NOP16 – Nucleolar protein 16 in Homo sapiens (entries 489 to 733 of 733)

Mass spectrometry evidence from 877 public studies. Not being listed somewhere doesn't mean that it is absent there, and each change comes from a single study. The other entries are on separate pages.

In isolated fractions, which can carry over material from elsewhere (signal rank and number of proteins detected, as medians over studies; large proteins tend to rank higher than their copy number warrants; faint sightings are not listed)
  foreskin fibroblasts, nucleus — rank 410 of 4500 (1 study)
  HEK293 cells, Sarkosyl-soluble fraction — rank 360 of 3300 (1 study)
  U2OS cells, chromatin — rank 400 of 3600 (2 studies, 340 to 460)
  U2OS cells, microtubule-enriched residue — rank 400 of 2800 (1 study)
  MDA-MB-231 cells, nucleus — rank 500 of 4600 (1 study)
  Huh7 cells, polysomes (Homo sapiens with Dengue virus) — rank 240 of 880 (1 study)
  MIA PaCa-2 cells, membranes — rank 420 of 2300 (1 study)
  Huh7 cells, polysomes (Homo sapiens with Zika virus) — rank 280 of 960 (1 study)
  Huh7 cells, polysomes (Homo sapiens with Poliovirus) — rank 290 of 990 (1 study)
  HCT116 cells, nucleus — rank 490 of 2700 (1 study)
  HEK293 cells, chromatin — rank 800 of 4500 (1 study)
  KBM-7 cells, chromatin — rank 720 of 3200 (1 study)
  HEK293F cells, nucleus — rank 940 of 5100 (1 study)
  naive pluripotent stem cells, chromatin — rank 1000 of 5600 (1 study)
  RPE1 cells, chromatin — rank 950 of 4600 (1 study)
  HEK293 cells, exported nanoparticle-condensate complexes — rank 710 of 2500 (1 study)
  Huh7 cells, nucleus — rank 920 of 4200 (1 study)
  HEK293T cells, microsomes — rank 1200 of 6400 (1 study)
  HEK293T cells, extracellular vesicles — rank 1000 of 4200 (1 study)
  iPSC-derived cardiac fibroblast matrix, decellularized extracellular matrix — rank 1200 of 5700 (1 study)
  fibroblasts, nucleus (Homo sapiens with Murine respirovirus) — rank 1400 of 6600 (1 study)
  fibroblasts, nucleus — rank 1400 of 6600 (1 study)
  SW480 cells, culture medium — rank 1300 of 5100 (1 study)
  NGP cells, plasma membrane — rank 1400 of 5500 (1 study)
  IMR-90 cells, insoluble fraction — rank 1900 of 7300 (1 study)

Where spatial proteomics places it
  nucleus — U2OS cells, NCI-H1975 cells, NCI-H2009 cells, NCI-H727 cells, Flp-In 293 cells, CFBE41o- cells

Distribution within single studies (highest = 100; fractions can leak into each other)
  induced pluripotent stem cells 100, neural progenitor cells 20
  induced pluripotent stem cells 100, embryoid bodies 72, foreskin fibroblasts 51
  PLB-985 cells 100, Kasumi-1 cells 79, SIG-M5 cells 68, OCI-AML2 cells 59, down to SET-2 cells 24
  A375 cells 100, SK-MEL-3 cells 80, G-361 cells 77, SH-4 cells 66, down to RPMI-7951 cells 46
  KYSE-270 cells 100, SU.86.86 cells 54, TT cells 43, COR-L24 cells 15
  HCT116 cells 100, U2OS cells 71, HEK293T cells 71, RPE1 cells 50
  HLE cells 100, HuH-6 cells 74, HuH-1 cells 61, PH5CH hepatocytes 60, down to Hep3B cells 30
  SK-MEL-2 cells 100, BLM cells 99, SK-MEL-147 cells 88, LPS141 cells 80, down to NCI-H1975 cells 41
  MIA PaCa-2 cells 100, SW1990 cells 65, AsPC-1 cells 61, PANC-1 cells 54, down to Panc 10.05 cells 42
  HLE cells 100, Huh-6 cells 74, PH5CM-LTb1 cells 62, HuH-1 cells 61, down to Hep3B cells 29
  GIN28 cells 100, GIN8 cells 69, astrocytes 64, GIN31 cells 45
  fractions of neural stem cells: nucleus 100, whole 50, cytosol 49
  K562 cells 100, MOLM-16 cells 41, NOMO-1 cells 36
  MCF10A cells 100, BT-549 cells 57, MDA-MB-231 cells 44
  fractions of HEK293T cells: microsomes 100, whole 29, REEP5-positive ER membrane vesicles 25
  fractions of HEK293T cells: microsomes 100, SEC61b-positive ER membrane vesicles 44, whole 25

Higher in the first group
  ITM2B knockdown vs control [migrasomes purified from human 786-O renal carcinoma cells]: 1.6x (n=3)
  CR-1-31-B (10 nM, 36 h) vs DMSO [BRAF-inhibitor-resistant human A375R melanoma cells selected with PLX4032]: 1.6x (n=4)
  adrenocortical tumour vs normal adrenal tissue [adrenal gland tissue from children]: 1.7x (n=32)
  HIV-1 and SARS-CoV-2 co-infection vs mock [primary human brain astrocytes cultured from healthy cortical tissue]: 1.7x (n=3)
  EBV infection (2 days) vs uninfected [primary B cells isolated from human peripheral blood and cultured]: 2.2x (n=3)
  EBV infection (4 days) vs uninfected [primary B cells isolated from human peripheral blood and cultured]: 1.9x (n=3)
  EBV infection (7 days) vs uninfected [primary B cells isolated from human peripheral blood and cultured]: 1.8x (n=3)
  EBV infection (14 days) vs uninfected [primary B cells isolated from human peripheral blood and cultured]: 1.5x (n=3)
  EBV infection (28 days) vs uninfected [primary B cells isolated from human peripheral blood and cultured]: 1.3x (n=3)
  triple-negative breast tumor vs matched adjacent non-tumor tissue [surgically resected breast tissue from patients with triple-negative breast cancer]: 2.3x (n=9)
  DZNep vs vehicle, SARS-CoV infected [primary normal human bronchial epithelial cells (NHBE) grown in culture]: 1.6x (n=6)
  TNFa-mix vs untreated [human Caco-2 cells]: quantified only in TNFa-mix (n=6)
  colorectal cancer tumor vs adjacent normal tissue [colon tissue from colorectal cancer patients]: 1.7x (n=45)
  interferon gamma (600 ng/ml, 48 h) vs DMSO vehicle control [colorectal cancer patient-derived organoid cells expanded in culture]: 1.5x (n=3)
  narciclasine (24 h) vs DMSO [human HMC3 microglial cells]: 1.7x (n=3)
  50 µM mitragynine (24 h) vs DMSO vehicle [human HT-29 colorectal adenocarcinoma cells]: 2x (n=5)
  passage 0 vs day 17 of differentiation [human induced pluripotent stem cells differentiated into keratinocytes in culture]: 2.4x (n=5)
  heat shock (1 h recovery) vs mock shock [NP-40-soluble proteins of human K562 cells]: 1.6x (n=3)
  heat shock (2 h recovery) vs mock shock [NP-40-soluble proteins of human K562 cells]: 1.4x (n=3)
  lung tumor vs normal tumor-adjacent tissue [lung tissue of non-small cell lung cancer patients]: 1.5x (n=25)
  stimulation (anti-CD3/CD28, IL-12, IL-18, 18 h) vs IL-2 only [IL-2 expanded human MAIT cells isolated from blood and cultured]: 2.3x (n=4)
  signet ring carcinoma cells vs non-cancerous epithelial cells [laser-microdissected cells from formalin-fixed prostate tissue of a patient with signet ring cell carcinoma]: 2.5x (n=3)
  12 h after enzymatic dissociation vs undissociated monolayer [human induced pluripotent stem cell-derived retinal pigment epithelium monolayers]: 1.9x (n=3)
  48 h after enzymatic dissociation vs undissociated monolayer [human induced pluripotent stem cell-derived retinal pigment epithelium monolayers]: 1.7x (n=3)
  rosiglitazone vs DMSO (8 days) [in vitro differentiated human SGBS adipocytes]: 1.8x (n=3)
  chronic vs acute stimulation at day 6 [in vitro stimulated primary human T cells]: 2.3x (n=3)
  chronic vs acute stimulation at day 8 [in vitro stimulated primary human T cells]: 2.2x (n=3)
  H2O2 (20 min) vs untreated [chromatin fraction of human U2OS cells]: 2x (n=4)
  H2O2 (60 min) vs untreated [chromatin fraction of human U2OS cells]: 3.8x (n=4)
  TBXT-inhibiting DARPin D4 vs control DARPin E3_5, both with non-targeting sgRNA [human UM-Chor1 chordoma cells expressing Cas9]: 2x (n=3)
  TBXT-inhibiting DARPin D4 vs control DARPin E3_5, both with IGFBP3 knockout [human UM-Chor1 chordoma cells expressing Cas9]: 1.8x (n=3)

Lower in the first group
  22Rv1 prostate cancer cells vs benign RWPE-1 cells, both in MEM [human 22Rv1 prostate cancer cells vs human RWPE-1 benign prostate epithelial cells]: 1.9x (n=3)
  dBET6-resistant vs parental [human A1847 ovarian cancer cells]: 1.6x (n=4)
  A922500 (DGAT1 inhibitor, 72 h) vs untreated [human A375 melanoma cells]: 1.6x (n=3)
  gefitinib (48 h) vs untreated, both with control siRNA [human A431 epidermoid carcinoma cells]: 1.3x (n=3)
  osteogenic induction for 14 days vs growth medium (day 0), mock control cells [human ASC/TERT1 adipose-derived mesenchymal stem cells carrying an empty vector]: 1.8x (n=3)
  osteogenic induction for 14 days vs growth medium (day 0), control shRNA cells [human ASC/TERT1 adipose-derived mesenchymal stem cells carrying a control shRNA vector]: 1.9x (n=3)
  24 h after induction vs uninduced, both DMSO vehicle [chromatin fraction of human BLaER1 cells]: 1.5x (n=3)
  BT-549 triple-negative breast cancer cells vs non-tumorigenic MCF-10A cells [human BT-549 breast cancer cells vs human MCF-10A breast epithelial cells]: 1.7x (n=9)
  day 25 vs day 0 of differentiation [human cerebral organoids derived from stem cells]: 2x (n=4)
  day 43 vs day 0 of differentiation [human cerebral organoids derived from stem cells]: 3.1x (n=4)
  day 70 vs day 0 of differentiation [human cerebral organoids derived from stem cells]: 4.3x (n=4)
  day 120 vs day 0 of differentiation [human cerebral organoids derived from stem cells]: 4.9x (n=4)
  neurons vs neural progenitor cells [cortical neurons differentiated from human induced pluripotent stem cells vs neural progenitor cells differentiated from human induced pluripotent stem cells]: 4.5x (n=6)
  STM METTL3 inhibitor vs DMSO [cultured human cells]: 1.5x (n=4)
  14 days of differentiation (PBS) vs undifferentiated [human neural stem cells differentiated in culture for 14 days vs human neural stem cells in culture]: 2.8x (n=3)
  embryoid bodies vs iPSCs [embryoid bodies differentiated from human hi12 iPSCs vs human hi12 induced pluripotent stem cells]: 1.4x (n=3)
  embryoid body differentiation vs undifferentiated stem cells [embryoid bodies differentiated from human H9 embryonic stem cells vs human H9 embryonic stem cells]: 1.5x (n=3)
  embryoid body differentiation vs undifferentiated stem cells [embryoid bodies differentiated from human HS980 embryonic stem cells vs human HS980 embryonic stem cells]: 1.5x (n=3)
  polychromatophilic stage vs late basophilic stage [FACS-sorted erythroid cells from in vitro differentiation of human CD34+ hematopoietic stem and progenitor cells]: 1.5x (n=4)
  doxycycline-induced EWSR1-FLI1 knockdown vs untreated [human EW-7 Ewing sarcoma cells with doxycycline-inducible EWSR1-FLI1 shRNA]: 1.8x (n=3)
  chronic heat stress 39 °C for 4 days vs 37 °C, wild type [human HEK293T cells]: 1.6x (n=3)
  chronic heat stress 39 °C for 4 days vs 37 °C, Hsp90α knockout [human HEK293T cells]: 2x (n=3)
  chronic heat stress 39 °C for 4 days vs 37 °C, Hsp90β knockout [human HEK293T cells]: 1.6x (n=3)
  MLN4924 vs DMSO in cysteine-free medium [human HEK293T cells]: 1.5x (n=4)
  14 days on 2D polystyrene vs day 0 [CD34-positive hematopoietic stem cells from mobilized peripheral blood of healthy donors, expanded in vitro]: 1.8x (n=4)
  14 days on 3D PDMS scaffolds vs day 0 [CD34-positive hematopoietic stem cells from mobilized peripheral blood of healthy donors, expanded in vitro]: 2x (n=4)
  day 11 vs day 7 of culture [human hematopoietic stem cells cultured ex vivo]: 2.8x (n=4)
  day 12 of HC3X differentiation vs day 0 undifferentiated [human induced pluripotent stem cells undergoing hepatogenic differentiation]: 4.9x (n=4)
  RSL3 vs vehicle (DMSO) [human HT-1080 fibrosarcoma cells]: 1.3x (n=3)
  SARS-CoV infection (24 h) vs mock [human Huh7 hepatoma cells]: 1.3x (n=3)
  SARS-CoV infection (48 h) vs mock [human Huh7 hepatoma cells]: 1.4x (n=3)
  day 7 vs day 0 of differentiation [human imBMEP-A immortalized bone marrow erythroid progenitor cells]: 10x (n=8)
  induced hepatocytes vs iPSCs, both control [induced hepatocytes differentiated from human iPSCs in culture vs human induced pluripotent stem cells]: 3x (n=5)
  Ngn2-induced neurons (18 days) vs hiPSCs [human hiPSC-derived Ngn2-induced neurons vs human hiPSCs]: 8x (n=2)
  differentiation time point 10 vs time point 1 [human iPSC-derived NGN2-induced glutamatergic neurons]: 3.6x (n=2)
  day 2 vs day 0 of neuronal differentiation [H9 human embryonic stem cells differentiating into induced neurons by NGN2 induction]: 1.7x (n=2)
  day 4 vs day 0 of neuronal differentiation [H9 human embryonic stem cells differentiating into induced neurons by NGN2 induction]: 1.7x (n=2)
  day 6 vs day 0 of neuronal differentiation [H9 human embryonic stem cells differentiating into induced neurons by NGN2 induction]: 2.3x (n=2)
  day 8 vs day 0 of neuronal differentiation [H9 human embryonic stem cells differentiating into induced neurons by NGN2 induction]: 3.2x (n=2); this study has 2 more such comparisons
  9 days of differentiation vs undifferentiated iPSCs [human iPSC-derived NGN2-induced glial-free excitatory neurons (igNeurons) differentiated from iPSCs]: 9.1x (n=3)
  day 40 neurons vs undifferentiated iPSCs [human iPSC-derived NGN2-induced glial-free excitatory neurons (igNeurons) differentiated from iPSCs]: quantified only in iPSC day 0 (n=3)
  day 7 of neuronal induction vs undifferentiated iPSCs [human iPSC-derived cells carrying doxycycline-inducible NGN2, cultured feeder-free]: 4.1x (n=3)
  day 14 of neuronal induction vs undifferentiated iPSCs [human iPSC-derived cells carrying doxycycline-inducible NGN2, cultured feeder-free]: 5.9x (n=3)
  day 60 vs day 5 of maturation, cTnC D65A mutant [human iPSC-derived cardiomyocytes]: 59x (n=3)
  day 17 of differentiation vs day 0 [human induced pluripotent stem cells differentiated into keratinocytes in culture]: 4.2x (n=5)
  day 3 of neuronal differentiation vs undifferentiated iPSCs [human KOLF2.1J iPSCs differentiated into neurons in culture]: 2x (n=5)
  day 7 of neuronal differentiation vs undifferentiated iPSCs [human KOLF2.1J iPSCs differentiated into neurons in culture]: 1.9x (n=5)
  day 10 of neuronal differentiation vs undifferentiated iPSCs [human KOLF2.1J iPSCs differentiated into neurons in culture]: 2.5x (n=5)
  day 14 of neuronal differentiation vs undifferentiated iPSCs [human KOLF2.1J iPSCs differentiated into neurons in culture]: 2.7x (n=5); this study has 2 more such comparisons
  HSV-1 (MOI 1, 5 days) vs mock infection [human iPSC-derived (KOLF2.1J) neurons differentiated for 21 days]: 1.5x (n=3)
  differentiation day 3 (72 h) vs proliferating myoblasts (day -1) [immortalized human KM155C25 skeletal muscle satellite cells]: 1.3x (n=3)
  differentiation day 4 (96 h) vs proliferating myoblasts (day -1) [immortalized human KM155C25 skeletal muscle satellite cells]: 1.5x (n=3)
  day 15 of differentiation vs day 0, wild type [human LUHMES cells differentiated towards neurons in culture]: 5.6x (n=3)
  TGF-β1 (10 days) vs untreated [human MCF10A cells]: 1.5x (n=2)
  STARD7 shRNA knockdown vs control shRNA [human MCF7 breast cancer cells]: 1.7x (n=3)
  long-term estrogen deprivation vs parental regular medium [human MCF7 breast cancer cells]: 1.8x (n=3)
  palbociclib (7 days) vs DMSO, in serum-containing medium [human MDA-MB-231 breast cancer cells]: 1.7x (n=2)
  palbociclib (7 days) vs DMSO, serum-free medium for the last 24 h [human MDA-MB-231 breast cancer cells]: 1.4x (n=3)
  actinomycin D (18 h) vs untreated [human MDA-MB-231 breast cancer cells]: 2.2x (n=5)
  BMH-21 (18 h) vs untreated [human MDA-MB-231 breast cancer cells]: 2.1x (n=5)
  MDA-MB-231 triple-negative breast cancer cells vs non-tumorigenic MCF-10A cells [human MDA-MB-231 breast cancer cells vs human MCF-10A breast epithelial cells]: 2.3x (n=9)
  100 nM crenolanib vs DMSO control [human MOLM-14 acute myeloid leukemia cells]: 1.4x (n=3)
  ONECUT2 induction with doxycycline vs uninduced [human NCI-H510 small cell lung cancer cells with doxycycline-inducible ONECUT2]: 1.6x (n=4)
  neural progenitor cells vs pluripotent stem cells [neural progenitor cells differentiated from human induced pluripotent stem cells vs human induced pluripotent stem cells]: 3.4x (n=6)
  day 21 neural stem cells vs day 0 iPSCs [3D neural stem cell spheroids derived from human SBAD2 iPSCs by neural induction vs human SBAD2 induced pluripotent stem cells]: quantified only in hiPSC D0 (n=5)
  5 uM brequinar (24 h) vs DMSO [human PaTu-8902 pancreatic cancer cells]: 1.8x (n=3)
  500 nM brequinar (7 days) vs DMSO [human PaTu-8902 pancreatic cancer cells]: 1.6x (n=3)
  5 uM brequinar (7 days) vs DMSO [human PaTu-8902 pancreatic cancer cells]: 3.5x (n=3)
  5 uM brequinar (24 h) vs DMSO [human PaTu-8988T pancreatic cancer cells]: 1.4x (n=3)
  PC3 prostate cancer cells vs benign RWPE-1 cells, both in MEM [human PC3 prostate cancer cells vs human RWPE-1 benign prostate epithelial cells]: 2.2x (n=3)
  fragile X syndrome vs control [neurons differentiated from human pluripotent stem cells]: quantified only in Control (n=4)
  STAU1 knockdown vs control [human RD embryonal rhabdomyosarcoma cells]: 1.8x (n=3)
  day 3 vs day 0 of neuronal induction, 2D culture [human ReNcell neural stem cells differentiated into neurons]: 2.1x (n=2)
  day 8 vs day 0 of neuronal induction, 2D culture [human ReNcell neural stem cells differentiated into neurons]: 2.9x (n=2)
  day 18 vs day 0 of neuronal induction, 2D culture [human ReNcell neural stem cells differentiated into neurons]: 2.3x (n=2)
  day 3 vs day 0 of neuronal induction, 3D culture [human ReNcell neural stem cells differentiated into neurons]: 2.2x (n=2); this study has 2 more such comparisons
  CTCF degradation by IAA (24 h) vs untreated [human SEM B-cell acute lymphoblastic leukemia cells carrying an auxin-inducible degron on CTCF]: 1.4x (n=3)
  CTCF degradation by IAA (48 h) vs untreated [human SEM B-cell acute lymphoblastic leukemia cells carrying an auxin-inducible degron on CTCF]: 1.7x (n=3)
  retinoic acid (7 days) vs vehicle [human SH-SY5Y neuroblastoma cells]: 1.5x (n=3)
  differentiated vs undifferentiated, wild type [human SH-SY5Y neuroblastoma cells]: 1.8x (n=3)
  heterozygous USP7 knockout vs wild type, differentiated [human SH-SY5Y neuroblastoma cells]: 1.8x (n=3)
  FT671 vs DMSO, undifferentiated [human SH-SY5Y neuroblastoma cells]: 1.5x (n=3)
  retinoic acid in 10% FBS for 6 days vs undifferentiated [human SH-SY5Y neuroblastoma cells]: 1.9x (n=3)
  retinoic acid then retinoic acid plus TPA in 10% FBS for 6 days vs undifferentiated [human SH-SY5Y neuroblastoma cells]: 1.8x (n=3)
  retinoic acid in 3% FBS for 6 days vs undifferentiated [human SH-SY5Y neuroblastoma cells]: 2.3x (n=3)
  retinoic acid then retinoic acid plus TPA in 3% FBS for 6 days vs undifferentiated [human SH-SY5Y neuroblastoma cells]: 2x (n=3)
  4 days vs 0 min of differentiation [human pluripotent stem cells differentiating into cerebral organoids]: 1.3x (n=4)
  8 days vs 0 min of differentiation [human pluripotent stem cells differentiating into cerebral organoids]: 1.5x (n=4)
  EZH2 inhibitor vs DMSO [human SU-DHL-6 diffuse large B cell lymphoma cells]: 1.6x (n=4)
  DOT1L inhibitor plus EZH2 inhibitor vs DMSO [human SU-DHL-6 diffuse large B cell lymphoma cells]: 2.1x (n=4)
  hypoxia vs normoxia, both at pH 7.4 [human SW1222 colorectal cancer cells]: 1.7x (n=3)
  hypoxia vs normoxia, both at pH 6.4 [human SW1222 colorectal cancer cells]: 1.9x (n=3)
  oxaliplatin vs untreated, both with scramble siRNA [human SW620 colorectal cancer cells]: quantified only in siScramble (n=3)
  oxaliplatin vs untreated, both with OGT knockdown [human SW620 colorectal cancer cells]: quantified only in siOGT (n=3)
  day 60 vs day 40 [intact dorsal forebrain-enriched telencephalic organoids grown from human H9 embryonic stem cells]: 1.3x (n=3)
  PMA-differentiated M0 macrophages vs undifferentiated THP-1 monocytes [PMA-differentiated human THP-1 macrophages vs human THP-1 cells]: 1.7x (n=3)
  2% DMSO vs N2B27 medium without DMSO [human naive pluripotent stem cells differentiated in 2D culture toward trophectoderm]: 1.6x
  prostratin vs untreated [human U1 promonocytic cells latently infected with HIV-1]: 1.4x (n=3)
  DON vs untreated [human U1 promonocytic cells latently infected with HIV-1]: 2x (n=3)
  DON plus prostratin vs untreated [human U1 promonocytic cells latently infected with HIV-1]: 2.2x (n=3)
  DON vs untreated [human U937 promonocytic cells]: 2x (n=3)
  DON plus prostratin vs untreated [human U937 promonocytic cells]: 2.2x (n=3)
  1 nM R1881 for 28 h vs DMSO [human VCaP prostate cancer cells after 2 days in hormone-deprived medium]: 1.7x (n=3)
  aging vs control [human WI-38 fibroblast cells]: 1.8x

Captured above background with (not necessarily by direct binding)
  p62 pull-down vs IgG control, untreated cells [anti-p62 immunoprecipitates from human A549 cells vs IgG control immunoprecipitates from human A549 cells]: 4.8x (n=4)
  anti-SND1 pull-down vs IgG, uninfected cells [co-immunoprecipitations from human A549-ACE2 cells]: 4.3x (n=2)
  anti-SND1 pull-down vs IgG, SARS-CoV-2 infected cells [co-immunoprecipitations from human A549-ACE2 cells]: 3.7x (n=2)
  RPS3 pull-down vs control pull-down, both with PR20 treatment [pull-downs from cultured human cells]: quantified only in RPS3 + PR20 (n=3)
  mutant GFP-ELOF1 pull-down vs GFP alone, untreated [GFP pull-downs from chromatin-enriched fractions of human cells]: quantified only in ELOF1 mutant (n=4)
  mutant GFP-ELOF1 pull-down vs GFP alone, after UV [GFP pull-downs from chromatin-enriched fractions of human cells]: quantified only in ELOF1 mutant UV (n=4)
  modified AMANZI A RNA pull-down vs sense control RNA pull-down [RNA pull-downs from nuclear extract of human cultured cells]: quantified only in AMANZI A modified (n=3)
  GFP-TAF2-IDR pull-down vs control pull-down [anti-GFP pull-downs from human cultured cells]: 12x (n=4)
  PHB2-BirA*-Flag pull-down vs BirA*-Flag alone [streptavidin pull-downs from human cultured cells expressing BirA*-Flag fusions]: 5.6x (n=3)
  METTL3-BirA* (C-terminal) pull-down vs NLS-BirA* [streptavidin BioID pull-downs from human HEK293 T-REx Flp-In cells]: 2.1x (n=4)
  RNase H digestion of 28S rRNA vs no RNase H [UV-crosslinked human HCT116 cells, RNA-crosslinked proteins released by targeted RNase H digestion]: 5.6x (n=5)
  DDX5 IP vs IgG IP, mock-infected [anti-DDX5 immunoprecipitates from human HCT116 cells]: quantified only in Mock DDX5 (n=2)
  DDX5 IP vs IgG IP, SINV-infected [anti-DDX5 immunoprecipitates from human HCT116 cells]: quantified only in SINV DDX5 (n=3)
  anti-IGF2BP3 pull-down vs control IgG, DMSO vehicle [anti-IGF2BP3 or control IgG immunoprecipitates from human HCT116 cells]: 23x (n=3)
  UTP4-GFP pull-down vs control [anti-GFP pull-downs from human HCT116 cells]: 3.4x (n=3)
  RPS3A-GFP pull-down vs untagged control [anti-GFP pull-downs from human HCT116 cells]: 3.4x (n=3)
  RPN11-tag pull-down vs untagged wild-type control, both crosslinked [streptavidin pull-downs from human HCT116 cells]: 4x (n=2)
  RPN11-biotin pull-down vs untagged wild-type control, not crosslinked [streptavidin pull-downs from human HCT116 cells]: quantified only in RPN11 bait (n=2)
  wild-type FUBI-eS30-StHA pull-down vs HASt-GFP pull-down [StrepTactin pull-downs from human HEK293 Flp-In T-REx cells]: quantified only in FUBI-eS30 WT (n=3)
  G73,74A FUBI-eS30-StHA pull-down vs HASt-GFP pull-down [StrepTactin pull-downs from human HEK293 Flp-In T-REx cells]: quantified only in G73,74A mutant (n=3)
  G74V FUBI-eS30-StHA pull-down vs HASt-GFP pull-down [StrepTactin pull-downs from human HEK293 Flp-In T-REx cells]: quantified only in G74V mutant (n=3)
  wild-type GATAD1 pull-down vs non-induced control [anti-FLAG pull-downs from human Flp-In T-REx HEK-293 cells expressing BirA-FLAG-GATAD1]: 2x (n=3)
  eGFP-FAN1 pull-down vs parental cells without GFP-FAN1 [GFP-Trap pull-downs from nuclear-enriched extracts of human HEK293 Flp-In T-REx cells]: 2.8x (n=4)
  AMP-Rlig1 pull-down vs bead control, unstressed cells [pull-downs with recombinant AMP-Rlig1 from lysates of human HEK293 Rlig1-knockout cells vs pull-downs with beads alone from lysates of human HEK293 Rlig1-knockout cells]: 13x (n=3)
  K57A-Rlig1 pull-down vs bead control, unstressed cells [pull-downs with recombinant K57A-Rlig1 from lysates of human HEK293 Rlig1-knockout cells vs pull-downs with beads alone from lysates of human HEK293 Rlig1-knockout cells]: 9.7x (n=3)
  AMP-Rlig1 pull-down vs bead control, menadione-treated cells [pull-downs with recombinant AMP-Rlig1 from lysates of human HEK293 Rlig1-knockout cells vs pull-downs with beads alone from lysates of human HEK293 Rlig1-knockout cells]: 11x (n=3)
  K57A-Rlig1 pull-down vs bead control, menadione-treated cells [pull-downs with recombinant K57A-Rlig1 from lysates of human HEK293 Rlig1-knockout cells vs pull-downs with beads alone from lysates of human HEK293 Rlig1-knockout cells]: 6x (n=3)
  YAP1 antibody IP in parental cells vs YAP1 antibody IP in YAP1 knockout cells [endogenous immunopurifications from human HEK293A cells]: 3x (n=3)
  3xFLAG-PDCD11 pull-down vs empty FLAG vector, with non-targeting siRNA [anti-FLAG pull-downs from human HEK293T cells]: quantified only in PDCD11 siCTRL (n=3)
  3xFLAG-RRP1B pull-down vs empty FLAG vector, with non-targeting siRNA [anti-FLAG pull-downs from human HEK293T cells]: quantified only in RRP1B siCTRL (n=3)
  Strep-Nsp8 (with Nsp7) pull-down vs mock-transfected control pull-down [Strep pull-downs from human HEK293T cells]: quantified only in Strep-Nsp8 with Nsp7 (n=3)
  K1 anti-dsRNA antibody pull-down vs control [anti-dsRNA antibody pull-downs from human HEK293T cell lysate]: 7.8x (n=4)
  RPL19-9xFLAG pull-down vs parental HEK293T pull-down [anti-FLAG pull-downs from human HEK293T cells]: quantified only in RPL19 bait (n=4)
  RPL28-9xFLAG pull-down vs parental HEK293T pull-down [anti-FLAG pull-downs from human HEK293T cells]: quantified only in RPL28 bait (n=4)
  RPS18-9xFLAG pull-down vs parental HEK293T pull-down [anti-FLAG pull-downs from human HEK293T cells]: quantified only in RPS18 bait (n=4)
  Flag-YTHDC1 pull-down vs empty vector pull-down [anti-FLAG pull-downs from human HEK293T cells]: 3.6x (n=3)
  HA-tagged IGF2BP2 pull-down vs empty-vector control pull-down, Zika virus-infected [anti-HA pull-downs from human Huh7.5 hepatoma cells]: quantified only in IGF2BP2 ZIKV (n=5)
  anti-DCAF1 pull-down vs IgG pull-down, VPR08 (150)-treated cells [immunoprecipitates from human JJN3 myeloma cells]: 2.8x (n=3)
  anti-DCAF1 pull-down vs IgG pull-down, VPR08 (300)-treated cells [immunoprecipitates from human JJN3 myeloma cells]: 2.5x (n=3)
  ARID1A antibody pull-down vs IgG control [anti-ARID1A co-immunoprecipitations from human UROtsa urothelial cells]: 6x (n=3)
  MXP probe pull-down vs DMSO beads [pull-downs from lysates of BRCA1-corrected human UWB1.289 ovarian cancer cells]: quantified only in Corrected MXP (n=2)
  MXP probe pull-down vs negative-control probe MXP-NC [pull-downs from lysates of BRCA1-corrected human UWB1.289 ovarian cancer cells]: quantified only in Corrected MXP (n=2)

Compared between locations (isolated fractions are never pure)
  nucleus vs cytosol, resting cells [Homo sapiens CD4+ T cells]: 3.7x higher (n=3)
  nucleus vs cytoplasm in mock-infected cells [Homo sapiens cultured cells]: 140x higher (n=4)
  FOXJ1-positive vs FOXJ1-negative epithelium [laser-microdissected epithelial cells from human fallopian tube lesions and high-grade serous carcinoma]: 1.5x lower (n=25)
  fibroblasts vs iPSCs [Homo sapiens]: 1.9x lower (n=3)
  foreskin fibroblasts vs H9 embryonic stem cells [Homo sapiens]: 1.6x lower (n=3)
  foreskin fibroblasts vs HS980 embryonic stem cells [Homo sapiens]: 1.5x lower (n=3)
  nuclear vs cytoplasmic fraction, mock-infected [Homo sapiens foreskin fibroblasts]: 29x higher (n=3)
  HCT116 vs HCT15 cells, both with BSA vehicle [Homo sapiens]: 1.5x higher (n=6)
  nuclear fraction vs cytoplasmic fraction [Homo sapiens HEK293F cells]: 8.7x higher (n=4)
  microsomes vs cell lysate [human HEK293T cells expressing cleavable epitope-tagged REEP5]: 3.2x higher (n=3)
  microsomes vs cell lysate [human HEK293T cells expressing cleavable epitope-tagged SEC61b]: 3.3x higher (n=3)
  HUVECs vs iPSCs [Homo sapiens]: 2.3x lower (n=3)
  hiPS cells vs HEK293 cells, both carrying inducible KRAB-dCas9 [Homo sapiens]: 1.9x lower (n=3)
  KURAMOCHI vs OVSAHO cells [Homo sapiens]: 3x lower (n=6)
  nucleus vs whole cell input [human neural stem cells]: 1.7x higher (n=4)
  nucleus vs cytosol [human neural stem cells]: 1.9x higher (n=4)
  islets vs exocrine tissue, non-pregnant [Homo sapiens]: 1.6x lower (n=6)
  PC3 vs 22RV1 cells, both vehicle controls in full medium [Homo sapiens]: 1.9x lower (n=2)

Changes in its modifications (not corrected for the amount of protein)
  K138 acetylation (Q9Y3C1): MS-275 (3 µM, 24 h) vs untreated [human HAP1 cells]: 1.3x higher (n=3)
  K138 acetylation (Q9Y3C1): HDAC3 knockout with catalytically inactive HDAC3 vs wild type [human HAP1 cells]: 1.5x higher (n=3)
  K151 acetylation (Q9Y3C1): HDAC3 knockout with catalytically inactive HDAC3 vs wild type [human HAP1 cells]: 1.7x higher (n=3)
  K151 acetylation (Q9Y3C1): KANSL2 knockout vs wild type [human JJN3 multiple myeloma cells]: 1.4x higher (n=4)
  K151 GlyGly(K) remnant of ubiquitin and ISG15 conjugation (Q9Y3C1): ISG15 knockdown vs control [lipid droplets isolated from oleic acid-treated, Mycobacterium tuberculosis-infected human THP-1 macrophages]: quantified only in Control (n=3)
  K47 acetylation (Q9Y3C1): HDAC3 knockout with catalytically inactive HDAC3 vs wild type [human HAP1 cells]: 1.3x higher (n=3)
  S16 phosphorylation (Q9Y3C1): 30 min anti-IgM stimulation vs unstimulated, both with DMSO solvent [human BL-2 Burkitt lymphoma cells]: 1.3x higher (n=2)
  T144 phosphorylation (Q9Y3C1): 30 min anti-IgM stimulation vs unstimulated, both with DMSO solvent [human BL-2 Burkitt lymphoma cells]: 2.3x lower (n=2)